Title: Mus musculus Hcrtr2 (Orexin receptor type 2)

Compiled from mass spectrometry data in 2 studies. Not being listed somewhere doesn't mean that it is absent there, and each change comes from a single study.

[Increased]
- liver tissue of adult male C57BL/6N mice on a high-fat diet; IMT vs vehicle, both on a high-fat diet: 1.8x (n=3)

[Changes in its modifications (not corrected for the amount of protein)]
- S278 phosphorylation (P58308): hippocampus of adult male C57BL/6N mice; pilocarpine-induced status epilepticus vs mock treatment, both 24 h after, diazepam given to both: 1.3x lower (n=4)
- S402 phosphorylation (P58308): hippocampus of adult male C57BL/6N mice; pilocarpine-induced status epilepticus vs mock treatment, both 4 h after, diazepam given to both: 1.4x lower (n=4)
- S405 phosphorylation (P58308): hippocampus of adult male C57BL/6N mice; pilocarpine-induced status epilepticus vs mock treatment, both 24 h after, diazepam given to both: 1.5x lower (n=4)